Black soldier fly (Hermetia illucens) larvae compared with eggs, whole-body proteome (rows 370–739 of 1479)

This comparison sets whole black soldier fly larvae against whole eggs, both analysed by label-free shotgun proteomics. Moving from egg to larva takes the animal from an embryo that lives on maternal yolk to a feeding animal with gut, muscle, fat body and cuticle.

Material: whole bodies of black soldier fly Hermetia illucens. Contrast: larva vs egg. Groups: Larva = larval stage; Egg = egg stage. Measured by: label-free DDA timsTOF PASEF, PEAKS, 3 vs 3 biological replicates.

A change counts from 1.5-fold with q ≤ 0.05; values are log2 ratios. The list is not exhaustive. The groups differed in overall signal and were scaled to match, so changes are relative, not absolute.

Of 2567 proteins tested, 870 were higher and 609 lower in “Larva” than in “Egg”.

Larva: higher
Gene or accession,Protein,Log2 ratio,Replicates agreeing
XP_037909391.1,phosphoglycerate mutase 2,+2.3,3/3
XP_037902866.1,L-xylulose reductase-like,+2.3,3/3
XP_037904712.1,arginine kinase isoform X4,+2.3,3/3
XP_037912763.1,protein CREG1-like,+2.3,3/3
XP_037926448.1,succinate dehydrogenase [ubiquinone] iron-sulfur subunit mitochondrial,+2.2,3/3
XP_037913015.1,serine/threonine-protein kinase OSR1,+2.2,3/3
XP_037926277.1,probable H/ACA ribonucleoprotein complex subunit 1,+2.2,3/3
XP_037918884.1,heat shock protein beta-1 isoform X2,+2.2,3/3
XP_037917856.1,succinate dehydrogenase [ubiquinone] flavoprotein subunit mitochondrial,+2.2,3/3
XP_037911488.1,beta-hexosaminidase subunit beta-like,+2.2,3/3
XP_037916033.1,NADH dehydrogenase [ubiquinone] 1 alpha subcomplex subunit 6,+2.1,3/3
XP_037917845.1,maltase 2-like,+2.1,3/3
XP_037923343.1,PI-actitoxin-Aeq3c-like,+2.1,3/3
XP_037921146.1,CD109 antigen-like isoform X4,+2.0,3/3
XP_037906038.1,cytochrome c1 heme protein mitochondrial,+2.0,3/3
XP_037925666.1,calcium/calmodulin-dependent protein kinase type II alpha chain isoform X17,+2.0,3/3
XP_037902653.1,juvenile hormone epoxide hydrolase 2-like,+2.0,3/3
XP_037912964.1,NADH dehydrogenase [ubiquinone] 1 beta subcomplex subunit 9-like,+1.9,3/3
XP_037922941.1,3-ketoacyl-CoA thiolase mitochondrial,+1.9,3/3
XP_037924493.1,twinfilin,+1.9,3/3
XP_037917727.1,esterase FE4-like,+1.9,3/3
XP_037908461.1,dehydrogenase/reductase SDR family member 4-like,+1.9,3/3
XP_037917210.1,uncharacterized protein LOC119655400,+1.8,3/3
XP_037908845.1,aspartate aminotransferase cytoplasmic,+1.8,3/3
XP_037904566.1,staphylococcal nuclease domain-containing protein 1,+1.8,3/3
XP_037923212.1,putative ATP synthase subunit f mitochondrial,+1.8,3/3
XP_037914099.1,40S ribosomal protein S5,+1.8,3/3
XP_037924818.1,L-galactose dehydrogenase-like,+1.8,3/3
XP_037920649.1,ER membrane protein complex subunit 2-like,+1.8,3/3
XP_037920778.1,glutaryl-CoA dehydrogenase mitochondrial,+1.8,3/3
XP_037912556.1,short-chain specific acyl-CoA dehydrogenase mitochondrial-like,+1.8,3/3
XP_037910475.1,3-hydroxyisobutyryl-CoA hydrolase mitochondrial isoform X2,+1.7,3/3
XP_037925481.1,aminomethyltransferase mitochondrial,+1.7,2/2
XP_037916359.1,general odorant-binding protein 99a-like,+1.6,3/3
XP_037922858.1,uncharacterized protein LOC119659035,+1.6,3/3
XP_037923407.1,serine protease inhibitor 88Ea-like isoform X2,+1.6,3/3
XP_037922963.1,dnaJ homolog subfamily C member 3,+1.5,3/3
XP_037915690.1,40S ribosomal protein S26,+1.4,3/3
XP_037924580.1,mitochondrial import inner membrane translocase subunit TIM44,+1.4,3/3
XP_037923358.1,ubiquinone biosynthesis protein COQ9 mitochondrial,+1.4,3/3
XP_037922851.1,hydroxymethylglutaryl-CoA synthase 1,+1.4,3/3
XP_037921384.1,uncharacterized protein LOC119658188,+1.4,3/3
XP_037911227.1,FAD-dependent oxidoreductase domain-containing protein 1,+1.2,3/3
XP_037905802.1,bifunctional coenzyme A synthase,+1.2,3/3

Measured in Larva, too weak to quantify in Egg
Gene or accession,Protein,Replicates detected
XP_037906001.1,pupal cuticle protein Edg-78E-like,3/3
XP_037926574.1,lipid storage droplets surface-binding protein 1,3/3
XP_037921259.1,pupal cuticle protein Edg-78E-like,3/3
XP_037908912.1,ice-structuring glycoprotein-like,3/3
XP_037919986.1,pupal cuticle protein-like,3/3
XP_037924430.1,uncharacterized protein LOC119660112,3/3
XP_037925149.1,peptidoglycan-recognition protein LB-like isoform X1,3/3
XP_037922243.1,tropomyosin-1 isoform X1,3/3
XP_037909168.1,pupal cuticle protein Edg-78E-like,3/3
XP_037910274.1,skin secretory protein xP2-like,3/3
XP_037910318.1,uncharacterized protein LOC119651060,3/3
XP_037920191.1,aminopeptidase N-like,3/3
XP_037921226.1,uncharacterized protein LOC119658053,3/3
XP_037910649.1,uncharacterized protein LOC119651242,3/3
XP_037920000.1,endocuticle structural glycoprotein SgAbd-8-like,3/3
XP_037912996.1,larval cuticle protein A2B-like,3/3
XP_037905470.1,succinyl-CoA:3-ketoacid-coenzyme A transferase mitochondrial,3/3
XP_037927155.1,uncharacterized protein LOC119661757,3/3
XP_037910298.1,uncharacterized protein LOC119651046 isoform X2,3/3
XP_037902493.1,serine--pyruvate aminotransferase mitochondrial,3/3
XP_037902689.1,beta-1 3-glucan-binding protein-like,3/3
XP_037903442.1,uncharacterized protein LOC119646882 isoform X3,3/3
XP_037912367.1,cytosolic 10-formyltetrahydrofolate dehydrogenase,3/3
XP_037905493.1,glutactin-like,3/3
XP_037909295.1,succinate--hydroxymethylglutarate CoA-transferase,3/3
XP_037924800.1,alpha-tocopherol transfer protein-like,3/3
XP_037913561.1,uncharacterized protein LOC119653111,3/3
XP_037909482.1,metal transporter CNNM4 isoform X2,3/3
XP_037908117.1,UDP-glucosyltransferase 2-like,3/3
XP_037906926.1,uncharacterized protein LOC119649038,3/3
XP_037919965.1,endocuticle structural glycoprotein SgAbd-1-like,3/3
XP_037924057.1,L-galactose dehydrogenase-like,3/3
XP_037915905.1,leukotriene A-4 hydrolase,3/3
XP_037908287.1,persulfide dioxygenase ETHE1 mitochondrial-like,3/3
XP_037912951.1,uncharacterized protein LOC119652725,3/3
XP_037905338.1,acetyl-coenzyme A synthetase,3/3
XP_037904770.1,peroxidasin,3/3
XP_037920467.1,short-chain dehydrogenase/reductase family 16C member 6,3/3
XP_037914919.1,muscle LIM protein Mlp84B-like isoform X2,3/3
XP_037920184.1,fibroin heavy chain-like,3/3
XP_037925508.1,lamin Dm0-like isoform X2,3/3
XP_037924309.1,retinal dehydrogenase 1-like,3/3
XP_037915916.1,lysozyme 1-like,3/3
XP_037916020.1,lipase member H-A-like,3/3
XP_037925060.1,probable fatty acid-binding protein,3/3
XP_037921451.1,uncharacterized protein LOC119658249,3/3
XP_037904532.1,uncharacterized protein LOC119647590,3/3
XP_037922948.1,sorbitol dehydrogenase-like isoform X2,3/3
XP_037925298.1,hepatoma-derived growth factor-related protein 2-like,3/3
XP_037903683.1,probable cytochrome P450 6a13,3/3
XP_037926316.1,alcohol dehydrogenase 2-like,3/3
XP_037903633.1,proteoglycan 4,3/3
XP_037906540.1,endocuticle structural protein SgAbd-6-like,3/3
XP_037908662.1,uncharacterized protein LOC119650181,3/3
XP_037920651.1,alcohol dehydrogenase class-3-like isoform X2,3/3
XP_037913796.1,tubulin beta chain-like,3/3
XP_037910094.1,protein D2-like isoform X2,3/3
XP_037903915.1,uncharacterized protein LOC119647179,3/3
XP_037910406.1,protein Skeletor isoforms B/C isoform X2,3/3
XP_037921753.1,uncharacterized protein LOC119658427,3/3
XP_037906234.1,serine protease 53-like,3/3
XP_037917065.1,CDP-diacylglycerol--inositol 3-phosphatidyltransferase,3/3
XP_037914716.1,trypsin beta-like,3/3
XP_037920035.1,pupal cuticle protein Edg-78E-like,3/3
XP_037914281.1,fumarate hydratase mitochondrial-like isoform X1,3/3
XP_037919689.1,aminopeptidase N-like,3/3
XP_037904799.1,uncharacterized protein LOC119647754,3/3
XP_037921331.1,uncharacterized protein LOC119658134,3/3
XP_037910747.1,PDZ and LIM domain protein Zasp isoform X5,3/3
XP_037922616.1,dihydropyrimidinase isoform X1,3/3
XP_037906233.1,transmembrane protease serine 9-like,3/3
XP_037913865.1,farnesol dehydrogenase-like,3/3
XP_037917334.1,uncharacterized protein LOC119655503,3/3
XP_037925287.1,collagen alpha-5(IV) chain,3/3
XP_037924191.1,fibrinogen alpha chain-like,3/3
XP_037903311.1,L-xylulose reductase-like,3/3
XP_037906714.1,pupal cuticle protein Edg-78E-like,3/3
XP_037906759.1,flexible cuticle protein 12-like,3/3
XP_037910957.1,calexcitin-2,3/3
XP_037922787.1,isocitrate dehydrogenase,3/3
XP_037905279.1,endocuticle structural protein SgAbd-6-like,3/3
XP_037916250.1,uncharacterized protein LOC119654753,3/3
XP_037902773.1,glyoxylate reductase/hydroxypyruvate reductase-like,3/3
XP_037912982.1,larval cuticle protein A2B-like isoform X2,3/3
XP_037921468.1,uncharacterized protein LOC119658255,3/3
XP_037911198.1,phosphotriesterase-related protein-like,3/3
XP_037907872.1,flightin isoform X1,3/3
XP_037913002.1,larval cuticle protein A2B-like,3/3
XP_037920921.1,glycine-rich cell wall structural protein-like,3/3
XP_037911831.1,annexin B10-like,3/3
XP_037914195.1,maltase A3-like isoform X1,3/3
XP_037908750.1,inactive glutathione S-transferase D3-like,3/3
XP_037919961.1,endocuticle structural glycoprotein SgAbd-1-like,3/3
XP_037908165.1,pupal cuticle protein Edg-78E-like,3/3
XP_037915231.1,transmembrane protease serine 9-like,3/3
XP_037924917.1,uncharacterized protein LOC119660439 isoform X1,3/3
XP_037912865.1,putative hydroxypyruvate isomerase,3/3
XP_037922202.1,glutamic acid-rich protein,3/3
XP_037919097.1,ethanolamine kinase,3/3
XP_037919801.1,von Willebrand factor A domain-containing protein 8,3/3
XP_037913552.1,eukaryotic translation initiation factor 5B-like,3/3
XP_037911090.1,uncharacterized protein LOC119651531,3/3
XP_037923995.1,cuticle protein 16.8,3/3
XP_037924589.1,cuticle protein 21-like,3/3
XP_037927100.1,chitinase-3-like protein 1,3/3
XP_037916898.1,probable medium-chain specific acyl-CoA dehydrogenase mitochondrial,3/3
XP_037914324.1,phosphoenolpyruvate carboxykinase,3/3
XP_037913359.1,uncharacterized protein LOC119653003,3/3
XP_037905387.1,laminin subunit gamma-1,3/3
XP_037909382.1,MICOS complex subunit Mic60 isoform X3,3/3
XP_037913151.1,argininosuccinate lyase,3/3
XP_037923078.1,mucin-5AC isoform X2,3/3
XP_037906351.1,uncharacterized protein LOC119648650,3/3
XP_037903253.1,uncharacterized protein LOC119646744,3/3
XP_037905134.1,delta-1-pyrroline-5-carboxylate synthase,3/3
XP_037910429.1,probable multidrug resistance-associated protein lethal(2)03659,3/3
XP_037914319.1,tubulointerstitial nephritis antigen-like isoform X2,3/3
XP_037907325.1,cuticle protein 16.5-like,3/3
XP_037915095.1,uncharacterized protein LOC119654005,3/3
XP_037917342.1,beta-1 3-glucan-binding protein-like,3/3
XP_037922209.1,peptidoglycan-recognition protein LB-like isoform X3,3/3
XP_037919796.1,protein obstructor-E,3/3
XP_037907539.1,uncharacterized protein LOC119649456 isoform X2,3/3
XP_037916198.1,trypsin delta-like,3/3
XP_037916575.1,cuticle protein,3/3
XP_037906500.1,glutathione S-transferase 1-like,3/3
XP_037906786.1,chymotrypsin BI-like isoform X2,3/3
XP_037920398.1,larval cuticle protein LCP-22-like,3/3
XP_037905680.1,brachyurin-like,3/3
XP_037904738.1,calphotin-like,3/3
XP_037920159.1,low-density lipoprotein receptor-related protein 2,3/3
XP_037902759.1,ceramide-1-phosphate transfer protein,3/3
XP_037920491.1,membrane-bound alkaline phosphatase,3/3
XP_037925975.1,hexokinase HKDC1-like,3/3
XP_037917796.1,procathepsin L-like isoform X2,3/3
XP_037918743.1,troponin T skeletal muscle isoform X3,3/3
XP_037907728.1,larval cuticle protein A3A-like,3/3
XP_037908220.1,uncharacterized protein LOC119649874 isoform X6,3/3
XP_037920393.1,probable cytochrome P450 6d5,3/3
XP_037925127.1,spermidine synthase-like,3/3
XP_037908348.1,catalase isoform X3,3/3

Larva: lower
Gene or accession,Protein,Log2 ratio,Replicates agreeing
XP_037910696.1,small nuclear ribonucleoprotein-associated protein B,-2.3,3/3
XP_037906386.1,venom dipeptidyl peptidase 4 isoform X2,-2.3,3/3
XP_037916599.1,uncharacterized protein LOC119655003,-2.3,3/3
XP_037921222.1,tether containing UBX domain for GLUT4,-2.3,2/2
XP_037919303.1,FUN14 domain-containing protein 2 isoform X1,-2.3,3/3
XP_037905967.1,poly(U)-specific endoribonuclease homolog,-2.2,3/3
XP_037919727.1,signal peptidase complex subunit 1,-2.2,3/3
XP_037915581.1,activator of 90 kDa heat shock protein ATPase homolog 1,-2.2,3/3
XP_037920772.1,estradiol 17-beta-dehydrogenase 8,-2.2,3/3
XP_037909421.1,carnitine O-palmitoyltransferase 1 liver isoform isoform X2,-2.1,3/3
XP_037904157.1,transport and Golgi organization protein 1,-2.1,3/3
XP_037908275.1,proteasome subunit beta type-4,-2.1,3/3
XP_037920785.1,mucin-17 isoform X2,-2.1,3/3
XP_037919236.1,proteasome subunit alpha type-7-1,-2.1,3/3
XP_037925631.1,'inosine-5''-monophosphate dehydrogenase,-2.0,3/3
XP_037922569.1,nodal modulator 1,-2.0,3/3
XP_037923878.1,DNA damage-binding protein 1,-2.0,3/3
XP_037909905.1,serine protease 7-like,-2.0,3/3
XP_037910486.1,26S proteasome non-ATPase regulatory subunit 1,-2.0,3/3
XP_037917412.1,carboxypeptidase D isoform X2,-2.0,2/2
XP_037912792.1,proteasome subunit alpha type-6-like,-2.0,3/3
XP_037907782.1,spectrin alpha chain isoform X4,-1.9,3/3
XP_037909041.1,DCN1-like protein,-1.9,2/2
XP_037911153.1,trifunctional purine biosynthetic protein adenosine-3 isoform X2,-1.9,3/3
XP_037915770.1,26S proteasome non-ATPase regulatory subunit 11,-1.9,3/3
XP_037925148.1,nuclear protein localization protein 4 homolog,-1.8,3/3
XP_037912369.1,peroxiredoxin-2 isoform X2,-1.8,3/3
XP_037911265.1,methionine aminopeptidase 1,-1.8,3/3
XP_037915427.1,fasciclin-2 isoform X5,-1.7,2/2
XP_037915524.1,malonate--CoA ligase ACSF3 mitochondrial,-1.7,3/3
XP_037906898.1,eukaryotic translation initiation factor 4E1 isoform X2,-1.7,3/3
XP_037917745.1,proteasome subunit beta type-5,-1.7,3/3
XP_037925518.1,nitrilase and fragile histidine triad fusion protein NitFhit isoform X2,-1.7,2/2
XP_037920052.1,26S proteasome regulatory subunit 10B,-1.7,3/3
XP_037906920.1,glycerol-3-phosphate phosphatase-like,-1.7,3/3
XP_037919485.1,vesicle-fusing ATPase 1-like,-1.7,3/3
XP_037926617.1,alanine--tRNA ligase cytoplasmic,-1.6,3/3
XP_037921051.1,annexin B10 isoform X2,-1.6,3/3
XP_037924500.1,stromal cell-derived factor 2,-1.5,3/3
XP_037916352.1,1 4-alpha-glucan-branching enzyme,-1.5,3/3
XP_037913157.1,FAD-dependent oxidoreductase domain-containing protein 1-like,-1.4,2/2
XP_037917050.1,heat shock protein 75 kDa mitochondrial,-1.3,3/3
XP_037914450.1,heterogeneous nuclear ribonucleoprotein U isoform X2,-1.3,3/3
XP_037907334.1,ATP-dependent (S)-NAD(P)H-hydrate dehydratase,-1.2,3/3

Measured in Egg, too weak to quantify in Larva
Id,Protein,Replicates detected
XP_037925255.1,succinate--CoA ligase,3/3
XP_037906545.1,tudor domain-containing protein 3,3/3
XP_037902789.1,nucleoporin seh1,3/3
XP_037913687.1,uncharacterized protein LOC119653197,3/3
XP_037902672.1,chromatin complexes subunit BAP18,3/3
XP_037908917.1,male-specific lethal 3 homolog,3/3
XP_037923478.1,dihydrofolate reductase,3/3
XP_037912812.1,protein RCC2 homolog,3/3
XP_037902394.1,serine-rich adhesin for platelets,3/3
XP_037917743.1,uncharacterized protein LOC119655759,3/3
XP_037923759.1,beta-1 3-glucan-binding protein-like,3/3
XP_037903122.1,juvenile hormone acid O-methyltransferase-like,3/3
XP_037907066.1,uncharacterized protein LOC119649133,3/3
XP_037920992.1,uncharacterized protein LOC119657904,3/3
XP_037924901.1,uncharacterized protein LOC119660425,3/3
XP_037910603.1,recombination repair protein 1 isoform X1,3/3
XP_037919674.1,chitooligosaccharidolytic beta-N-acetylglucosaminidase isoform X2,3/3
XP_037913105.1,microtubule-associated protein RP/EB family member 1 isoform X2,3/3
XP_037910224.1,methionine aminopeptidase 1D mitochondrial,3/3
XP_037919694.1,ubiquitin-like protein 5,3/3
XP_037903457.1,glycogenin-1 isoform X2,3/3
XP_037918167.1,sister chromatid cohesion protein DCC1,3/3
XP_037908658.1,alcohol dehydrogenase [acceptor]-like,3/3
XP_037905140.1,neurogenic locus notch homolog protein 2-like,3/3
XP_037922464.1,follicle cell protein 3C-1,3/3
XP_037909392.1,exosome RNA helicase MTR4,3/3
XP_037916497.1,uncharacterized protein LOC119654920,3/3
XP_037912808.1,UDP-glycosyltransferase UGT5-like,3/3
XP_037916679.1,probable small nuclear ribonucleoprotein G,3/3
XP_037918814.1,transcription elongation factor SPT6 isoform X2,3/3
XP_037916195.1,PRADC1-like protein,3/3
XP_037912743.1,DNA replication licensing factor Mcm6,3/3
XP_037910655.1,caltractin-like,3/3
XP_037926979.1,uncharacterized protein LOC119661631 isoform X2,3/3
XP_037904489.1,ubiquitin-protein ligase E3A isoform X2,3/3
XP_037923073.1,U6 snRNA-associated Sm-like protein LSm6,3/3
XP_037905507.1,putative RNA-binding protein Luc7-like 1,3/3
XP_037907249.1,heat shock protein 27-like,3/3
XP_037924663.1,protein takeout-like,3/3
XP_037922508.1,probable NADH dehydrogenase [ubiquinone] 1 alpha subcomplex subunit 12,3/3
XP_037927071.1,cysteine protease ATG4B,3/3
XP_037922111.1,COP9 signalosome complex subunit 5,3/3
XP_037917230.1,serine/threonine-protein phosphatase 4 catalytic subunit,3/3
XP_037920802.1,protein-L-isoaspartate(D-aspartate) O-methyltransferase,3/3
XP_037920013.1,kelch-like protein 5,3/3
XP_037917113.1,uncharacterized protein LOC119655339,3/3
XP_037916442.1,probable N-acetyltransferase san isoform X2,3/3
XP_037912447.1,uncharacterized protein LOC119652406,3/3
XP_037905700.1,39S ribosomal protein L15 mitochondrial,3/3
XP_037903685.1,uncharacterized protein LOC119647018,3/3
XP_037907603.1,protein yellow,3/3
XP_037907014.1,acyl carrier protein mitochondrial isoform X1,3/3
XP_037912858.1,DNA replication licensing factor Mcm5,3/3
XP_037916080.1,ribonuclease H2 subunit A,3/3
XP_037923227.1,serine-threonine kinase receptor-associated protein,3/3
XP_037908483.1,double-strand break repair protein MRE11,3/3
XP_037918240.1,serine/threonine-protein kinase PAK mbt,3/3
XP_037925507.1,lamin Dm0-like isoform X1,3/3
XP_037903323.1,DNA replication licensing factor Mcm3,3/3
XP_037918048.1,ubiquitin carboxyl-terminal hydrolase 7-like isoform X2,3/3
XP_037906230.1,uncharacterized protein LOC119648534,3/3
XP_037916701.1,splicing factor U2af 38 kDa subunit,3/3
XP_037902917.1,ras-like GTP-binding protein YPT1,3/3
XP_037921754.1,39S ribosomal protein L38 mitochondrial,3/3
XP_037916286.1,NHL repeat-containing protein 2,3/3
XP_037909291.1,dyslexia-associated protein KIAA0319-like protein,3/3
XP_037915364.1,dual specificity mitogen-activated protein kinase kinase dSOR1 isoform X3,3/3
XP_037908281.1,drebrin-like protein,3/3
XP_037927116.1,uncharacterized protein LOC119661722,3/3
XP_037903055.1,cyclin-dependent kinase 1 isoform X1,3/3
XP_037921196.1,vitellogenin-1-like isoform X2,3/3
XP_037922832.1,transforming acidic coiled-coil-containing protein 2 isoform X2,3/3
XP_037919212.1,splicing factor 3B subunit 1 isoform X1,3/3
XP_037925470.1,eukaryotic translation initiation factor 4 gamma 3 isoform X1,3/3
XP_037925252.1,uncharacterized protein LOC119660619,3/3
XP_037919333.1,probable 39S ribosomal protein L24 mitochondrial,3/3
XP_037919438.1,thioredoxin domain-containing protein 5 homolog isoform X1,3/3
XP_037912745.1,glucosamine-6-phosphate isomerase isoform X1,3/3
XP_037905523.1,39S ribosomal protein L50 mitochondrial,3/3
XP_037904297.1,ATP-dependent helicase brm isoform X2,3/3
XP_037921029.1,ubiquitin-like domain-containing CTD phosphatase 1,3/3
XP_037920057.1,COP9 signalosome complex subunit 6,3/3
XP_037916023.1,actin-histidine N-methyltransferase,3/3
XP_037906057.1,deoxycytidylate deaminase,3/3
XP_037924340.1,uncharacterized protein LOC119660033,3/3
XP_037916082.1,'7-methylguanosine phosphate-specific 5''-nucleotidase isoform X2,3/3
XP_037920285.1,deubiquitinase OTUD6B,3/3
XP_037926002.1,adapter molecule Crk,3/3
XP_037919151.1,protein SMG8,3/3
XP_037902426.1,putative mediator of RNA polymerase II transcription subunit 12,3/3
XP_037921937.1,PIH1 domain-containing protein 1 isoform X1,3/3
XP_037909379.1,AN1-type zinc finger protein 5 isoform X4,3/3
XP_037919430.1,tubulin-folding cofactor B,3/3
XP_037919754.1,uncharacterized protein LOC119657070,3/3
XP_037906357.1,2-oxoglutarate dehydrogenase mitochondrial isoform X3,3/3
XP_037925071.1,serine/threonine-protein phosphatase alpha-1 isoform isoform X1,3/3
XP_037914824.1,lymphokine-activated killer T-cell-originated protein kinase,3/3
XP_037918735.1,serine/threonine-protein kinase Smg1,3/3
XP_037910173.1,rootletin,3/3
XP_037916612.1,proteasomal ubiquitin receptor ADRM1 homolog isoform X1,3/3
XP_037911044.1,'guanosine-3'' 5''-bis(diphosphate) 3''-pyrophosphohydrolase MESH1,3/3
XP_037906139.1,serine protease nudel,3/3
XP_037905232.1,DNA primase small subunit,3/3
XP_037923825.1,ribonucleoside-diphosphate reductase subunit M2,3/3
XP_037919518.1,kelch-like protein 5,3/3
XP_037922240.1,tropomyosin-1 isoforms 9A/A/B isoform X20,3/3
XP_037908585.1,uncharacterized protein LOC119650128,3/3
XP_037927188.1,protein phosphatase 1 regulatory subunit 14B,3/3
XP_037913397.1,protein claret segregational,3/3
XP_037907044.1,pachytene checkpoint protein 2 homolog isoform X2,3/3
XP_037918656.1,WD repeat-containing protein CG11141,3/3
XP_037910001.1,serine--tRNA synthetase-like protein Slimp,3/3
XP_037917145.1,THO complex subunit 7 homolog,3/3
XP_037905970.1,DDB1- and CUL4-associated factor 8,3/3
XP_037917090.1,FACT complex subunit Ssrp1,3/3
XP_037913268.1,nuclear pore complex protein Nup98-Nup96,3/3
XP_037911167.1,splicing factor 3B subunit 2,3/3
XP_037915965.1,apolipoprotein D-like isoform X1,3/3
XP_037920677.1,rab GTPase-binding effector protein 2 isoform X2,3/3
XP_037903543.1,protein rigor mortis isoform X2,3/3
XP_037923314.1,dual specificity mitogen-activated protein kinase kinase 2,3/3
XP_037907341.1,rhodanese domain-containing protein CG4456-like,3/3
XP_037922051.1,probable DNA-directed RNA polymerases I and III subunit RPAC2,3/3
XP_037923910.1,kelch repeat and BTB domain-containing protein 3-like,3/3
XP_037924681.1,geranylgeranyl transferase type-2 subunit beta,3/3
XP_037923990.1,phosphatidylinositol 3-kinase catalytic subunit type 3,3/3
XP_037918984.1,cecropin-like peptide 1,3/3
XP_037920550.1,platelet-activating factor acetylhydrolase IB subunit beta homolog,3/3
XP_037917580.1,oxysterol-binding protein 1 isoform X2,3/3
XP_037915069.1,uncharacterized protein LOC119653979,3/3
XP_037913171.1,ran GTPase-activating protein,3/3
XP_037905825.1,tyrosine-protein phosphatase non-receptor type 61F,3/3
XP_037913316.1,pre-mRNA-splicing factor ATP-dependent RNA helicase DHX16,3/3
XP_037910756.1,cleavage stimulation factor subunit 2,3/3
XP_037919505.1,ubiquitin carboxyl-terminal hydrolase 45,3/3
XP_037915561.1,diphthine methyltransferase,3/3
XP_037906087.1,ubiquitin-conjugating enzyme E2 C,3/3
XP_037904983.1,protein LSM14 homolog A isoform X4,3/3
XP_037923633.1,GATOR complex protein WDR24-like,3/3
XP_037905337.1,cold shock domain-containing protein CG9705,3/3
XP_037910786.1,trans-1 2-dihydrobenzene-1 2-diol dehydrogenase-like,3/3